# 5572106 Tripeptidyl-peptidase 2, Aedes aegypti

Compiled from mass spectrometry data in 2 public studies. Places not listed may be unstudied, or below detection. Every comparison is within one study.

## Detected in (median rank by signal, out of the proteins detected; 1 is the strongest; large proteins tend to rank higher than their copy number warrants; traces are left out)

• testis (Aedes aegypti with Wolbachia pipientis) [rank 270 of 2400 (1 study)]
• Aag-2 cells (Aedes aegypti with Chikungunya virus) [rank 740 of 1300 (1 study)]

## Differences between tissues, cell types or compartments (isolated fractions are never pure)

• early embryo vs testis — Aedes aegypti — 23× lower (n=3)